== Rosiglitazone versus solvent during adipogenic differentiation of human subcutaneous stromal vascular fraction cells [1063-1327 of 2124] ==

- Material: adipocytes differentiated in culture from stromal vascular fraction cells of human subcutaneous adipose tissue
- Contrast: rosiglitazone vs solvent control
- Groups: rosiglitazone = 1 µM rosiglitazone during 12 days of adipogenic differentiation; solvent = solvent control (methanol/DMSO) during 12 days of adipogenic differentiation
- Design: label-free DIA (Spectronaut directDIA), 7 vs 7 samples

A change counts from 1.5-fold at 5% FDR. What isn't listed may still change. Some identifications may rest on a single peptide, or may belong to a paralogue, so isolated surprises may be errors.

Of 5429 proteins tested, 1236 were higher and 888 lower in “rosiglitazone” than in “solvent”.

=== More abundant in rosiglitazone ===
- HSPA12A [O43301]: 3-fold
- PPP2CA [P67775]: 3-fold
- NDUFA5 [Q16718]: 3-fold
- ZFAND6 [Q6FIF0]: 3-fold
- ATP5MG [O75964]: 3-fold
- PLA2G4A [P47712]: 3-fold
- MRPL18 [Q9H0U6]: 2.9-fold
- DECR2 [Q9NUI1]: 2.9-fold
- MECR [Q9BV79]: 2.9-fold
- TOMM22 [Q9NS69]: 2.9-fold
- CMBL [Q96DG6]: 2.9-fold
- BRI3BP [Q8WY22]: 2.9-fold
- TTC38 [Q5R3I4]: 2.9-fold
- DCUN1D3 [Q8IWE4]: 2.9-fold
- COA7 [Q96BR5]: 2.9-fold
- KYAT3 [Q6YP21]: 2.9-fold
- SLC37A4 [O43826]: 2.9-fold
- HARS2 [P49590]: 2.9-fold
- OXA1L [Q15070]: 2.9-fold
- SORBS1 [Q9BX66]: 2.9-fold
- HIBADH [P31937]: 2.9-fold
- ALDH1B1 [P30837]: 2.9-fold
- VDAC2 [P45880]: 2.9-fold
- PHYH [O14832]: 2.9-fold
- NDUFS7 [O75251]: 2.9-fold
- MRPS33 [Q9Y291]: 2.9-fold
- PBLD [P30039]: 2.9-fold
- MRPL20 [Q9BYC9]: 2.9-fold
- BCAT2 [O15382]: 2.9-fold
- EHBP1 [Q8NDI1]: 2.9-fold
- MT-CO3 [P00414]: 2.9-fold
- RMDN3 [Q96TC7]: 2.8-fold
- MCAM [P43121]: 2.8-fold
- MRPS5 [P82675]: 2.8-fold
- MRPL30 [Q8TCC3]: 2.8-fold
- CDC42EP4 [Q9H3Q1]: 2.8-fold
- HLA-H [P01893]: 2.8-fold
- HMOX1 [P09601]: 2.8-fold
- NDUFS1 [P28331]: 2.8-fold
- PPP2R5A [Q15172]: 2.8-fold
- AOX1 [Q06278]: 2.8-fold
- UQCC2 [Q9BRT2]: 2.8-fold
- RMDN1 [Q96DB5]: 2.8-fold
- MRPS9 [P82933]: 2.8-fold
- EPHX1 [P07099]: 2.8-fold
- MRPL22 [Q9NWU5]: 2.8-fold
- NIPSNAP2 [O75323]: 2.8-fold
- ATP5F1A [P25705]: 2.8-fold
- CISD1 [Q9NZ45]: 2.8-fold
- NDUFS2 [O75306]: 2.8-fold
- JTB [O76095]: 2.8-fold
- NQO2 [P16083]: 2.8-fold
- ATL2 [Q8NHH9]: 2.8-fold
- TSPO [P30536]: 2.8-fold
- MT-ND1 [P03886]: 2.8-fold
- DNAJA3 [Q96EY1]: 2.8-fold
- SLIRP [Q9GZT3]: 2.8-fold
- GTPBP6 [O43824]: 2.8-fold
- CLEC3B [P05452]: 2.8-fold
- PGM1 [P36871]: 2.8-fold
- FHIT [P49789]: 2.8-fold
- MRPL45 [Q9BRJ2]: 2.8-fold
- LYPLAL1 [Q5VWZ2]: 2.8-fold
- MRPL47 [Q9HD33]: 2.8-fold
- SERPINF1 [P36955]: 2.8-fold
- GFM2 [Q969S9]: 2.8-fold
- NDUFB10 [O96000]: 2.8-fold
- AGK [Q53H12]: 2.8-fold
- ABCB10 [Q9NRK6]: 2.8-fold
- FDXR [P22570]: 2.7-fold
- HSPE1 [P61604]: 2.7-fold
- HINT2 [Q9BX68]: 2.7-fold
- TIMM44 [O43615]: 2.7-fold
- FDFT1 [P37268]: 2.7-fold
- TMEM126A [Q9H061]: 2.7-fold
- RMND1 [Q9NWS8]: 2.7-fold
- MRPS7 [Q9Y2R9]: 2.7-fold
- DHRS1 [Q96LJ7]: 2.7-fold
- PHKG2 [P15735]: 2.7-fold
- COX7A2L [O14548]: 2.7-fold
- MPV17 [P39210]: 2.7-fold
- PDF [Q9HBH1]: 2.7-fold
- FDX1 [P10109]: 2.7-fold
- TMEM256 [Q8N2U0]: 2.7-fold
- ATP5F1C [P36542]: 2.7-fold
- FADS2 [O95864]: 2.7-fold
- NDUFB11 [Q9NX14]: 2.7-fold
- PMPCA [Q10713]: 2.7-fold
- MRPL58 [Q14197]: 2.7-fold
- OCRL [Q01968]: 2.7-fold
- MRPL13 [Q9BYD1]: 2.7-fold
- COX15 [Q7KZN9]: 2.7-fold
- F8A1 [P23610]: 2.7-fold
- TALDO1 [P37837]: 2.7-fold
- CASP1 [P29466]: 2.7-fold
- ILVBL [A1L0T0]: 2.7-fold
- PEX3 [P56589]: 2.6-fold
- MRPL17 [Q9NRX2]: 2.6-fold
- ABHD10 [Q9NUJ1]: 2.6-fold
- PMPCB [O75439]: 2.6-fold
- NAMPT [P43490]: 2.6-fold
- CEPT1 [Q9Y6K0]: 2.6-fold
- MRPL1 [Q9BYD6]: 2.6-fold
- ASPH [Q12797]: 2.6-fold
- POLDIP2 [Q9Y2S7]: 2.6-fold
- NID1 [P14543]: 2.6-fold
- HSPA9 [P38646]: 2.6-fold
- SLC25A6 [P12236]: 2.6-fold
- WFS1 [O76024]: 2.6-fold
- GCSH [P23434]: 2.6-fold
- ABHD11 [Q8NFV4]: 2.6-fold
- MRPL55 [Q7Z7F7]: 2.6-fold
- NIT2 [Q9NQR4]: 2.6-fold
- MRPL46 [Q9H2W6]: 2.6-fold
- BCL2 [P10415]: 2.6-fold
- DHRS4 [Q9BTZ2]: 2.6-fold
- HLA-C [P10321]: 2.6-fold
- GHITM [Q9H3K2]: 2.6-fold
- MRPL4 [Q9BYD3]: 2.6-fold
- MRPL23 [Q16540]: 2.6-fold
- CNRIP1 [Q96F85]: 2.6-fold
- WDHD1 [O75717]: 2.6-fold
- SYNGR2 [O43760]: 2.6-fold
- IMMT [Q16891]: 2.6-fold
- BCS1L [Q9Y276]: 2.6-fold
- STAT5B [P51692]: 2.6-fold
- ATP5F1B [P06576]: 2.6-fold
- PEX14 [O75381]: 2.6-fold
- BCAP31 [P51572]: 2.6-fold
- CDK4 [P11802]: 2.5-fold
- ACOX2 [Q99424]: 2.5-fold
- NDUFS3 [O75489]: 2.5-fold
- BPNT2 [Q9NX62]: 2.5-fold

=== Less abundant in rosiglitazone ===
- CHMP4B [Q9H444]: 1.8-fold
- LRRFIP2 [Q9Y608]: 1.8-fold
- ARL8B [Q9NVJ2]: 1.8-fold
- MIF [P14174]: 1.8-fold
- DPYSL2 [Q16555]: 1.8-fold
- FBLN5 [Q9UBX5]: 1.8-fold
- ENO2 [P09104]: 1.8-fold
- HDGFL3 [Q9Y3E1]: 1.8-fold
- BRAP [Q7Z569]: 1.8-fold
- NOTCH3 [Q9UM47]: 1.8-fold
- TMED3 [Q9Y3Q3]: 1.8-fold
- CLIC3 [O95833]: 1.8-fold
- GNL1 [P36915]: 1.8-fold
- SGCB [Q16585]: 1.8-fold
- ECE1 [P42892]: 1.8-fold
- HSPA13 [P48723]: 1.8-fold
- ARPC2 [O15144]: 1.8-fold
- TGFB1I1 [O43294]: 1.8-fold
- MEAK7 [Q6P9B6]: 1.8-fold
- APP [P05067]: 1.8-fold
- RPS6KA3 [P51812]: 1.8-fold
- NHSL2 [Q5HYW2]: 1.8-fold
- H1-1 [Q02539]: 1.8-fold
- YWHAH [Q04917]: 1.8-fold
- AGTRAP [Q6RW13]: 1.8-fold
- SMTN [P53814]: 1.8-fold
- GOLM2 [Q6P4E1]: 1.8-fold
- BACC1 [Q8IXM2]: 1.8-fold
- ZCCHC8 [Q6NZY4]: 1.8-fold
- BST1 [Q10588]: 1.8-fold
- DIDO1 [Q9BTC0]: 1.8-fold
- FKBP11 [Q9NYL4]: 1.8-fold
- MBOAT7 [Q96N66]: 1.8-fold
- PPFIBP2 [Q8ND30]: 1.8-fold
- SEPTIN7 [Q16181]: 1.8-fold
- PXN [P49023]: 1.8-fold
- RAB31 [Q13636]: 1.8-fold
- CTSS [P25774]: 1.8-fold
- CMAS [Q8NFW8]: 1.8-fold
- COL6A1 [P12109]: 1.8-fold
- PIP5K1C [O60331]: 1.8-fold
- B3GLCT [Q6Y288]: 1.8-fold
- MTA2 [O94776]: 1.8-fold
- SEPTIN2 [Q15019]: 1.8-fold
- PLEKHF1 [Q96S99]: 1.8-fold
- DDR2 [Q16832]: 1.8-fold
- TPT1 [P13693]: 1.8-fold
- SEPTIN11 [Q9NVA2]: 1.8-fold
- H1-3 [P16402]: 1.8-fold
- RELA [Q04206]: 1.8-fold
- ERBIN [Q96RT1]: 1.8-fold
- MYO1E [Q12965]: 1.8-fold
- HNRNPLL [Q8WVV9]: 1.8-fold
- IFI30 [P13284]: 1.8-fold
- NDRG1 [Q92597]: 1.8-fold
- ARHGAP18 [Q8N392]: 1.8-fold
- STAG2 [Q8N3U4]: 1.7-fold
- WDR44 [Q5JSH3]: 1.7-fold
- AHNAK2 [Q8IVF2]: 1.7-fold
- GIPC3 [Q8TF64]: 1.7-fold
- CTH [P32929]: 1.7-fold
- CPQ [Q9Y646]: 1.7-fold
- NCEH1 [Q6PIU2]: 1.7-fold
- ZFP36L2 [P47974]: 1.7-fold
- HGFAC [Q04756]: 1.7-fold
- WASF2 [Q9Y6W5]: 1.7-fold
- CD109 [Q6YHK3]: 1.7-fold
- SLC29A3 [Q9BZD2]: 1.7-fold
- ADAM17 [P78536]: 1.7-fold
- SLC9A1 [P19634]: 1.7-fold
- CAST [P20810]: 1.7-fold
- CTSG [P08311]: 1.7-fold
- EHBP1L1 [Q8N3D4]: 1.7-fold
- ROR1 [Q01973]: 1.7-fold
- MAP1B [P46821]: 1.7-fold
- CSRP1 [P21291]: 1.7-fold
- ABCC1 [P33527]: 1.7-fold
- CKAP4 [Q07065]: 1.7-fold
- TANC1 [Q9C0D5]: 1.7-fold
- FBN1 [P35555]: 1.7-fold
- LMO7 [Q8WWI1]: 1.7-fold
- PLSCR3 [Q9NRY6]: 1.7-fold
- EPS8 [Q12929]: 1.7-fold
- RASA2 [Q15283]: 1.7-fold
- STX4 [Q12846]: 1.7-fold
- GAS6 [Q14393]: 1.7-fold
- DBN1 [Q16643]: 1.7-fold
- HMGA2 [P52926]: 1.7-fold
- CDC16 [Q13042]: 1.7-fold
- PARD3 [Q8TEW0]: 1.7-fold
- TBK1 [Q9UHD2]: 1.7-fold
- LSM1 [O15116]: 1.7-fold
- NOSIP [Q9Y314]: 1.7-fold
- ADGRF5 [Q8IZF2]: 1.7-fold
- HDGF [P51858]: 1.7-fold
- FUS [P35637]: 1.7-fold
- STAT1 [P42224]: 1.7-fold
- NASP [P49321]: 1.7-fold
- LLGL1 [Q15334]: 1.7-fold
- CBX5 [P45973]: 1.7-fold
- FNDC3B [Q53EP0]: 1.7-fold
- TRIOBP [Q9H2D6]: 1.7-fold
- RECQL [P46063]: 1.7-fold
- MAP1A [P78559]: 1.7-fold
- FEN1 [P39748]: 1.7-fold
- TAX1BP3 [O14907]: 1.7-fold
- DGKQ [P52824]: 1.7-fold
- SUMO3 [P55854]: 1.7-fold
- SLC8B1 [Q6J4K2]: 1.7-fold
- PLD3 [Q8IV08]: 1.7-fold
- LMBRD1 [Q9NUN5]: 1.7-fold
- SH3BGRL3 [Q9H299]: 1.7-fold
- TJP1 [Q07157]: 1.7-fold
- ARHGAP1 [Q07960]: 1.7-fold
- SLC3A2 [P08195]: 1.7-fold
- ADGRA2 [Q96PE1]: 1.7-fold
- LAS1L [Q9Y4W2]: 1.7-fold
- ANGPTL2 [Q9UKU9]: 1.7-fold
- SLC12A2 [P55011]: 1.7-fold
- NFIB [O00712]: 1.7-fold
- PRNP [P04156]: 1.7-fold
- SIN3A [Q96ST3]: 1.7-fold
- DGKA [P23743]: 1.7-fold
- LIMS3 [P0CW19]: 1.7-fold
- ANP32E [Q9BTT0]: 1.7-fold
- SCAF4 [O95104]: 1.7-fold
- SGCE [O43556]: 1.7-fold
- SH3PXD2B [A1X283]: 1.7-fold
- PTK2 [Q05397]: 1.7-fold
- MOB1A [Q9H8S9]: 1.7-fold
- EFEMP2 [O95967]: 1.7-fold
- NRP2 [O60462]: 1.7-fold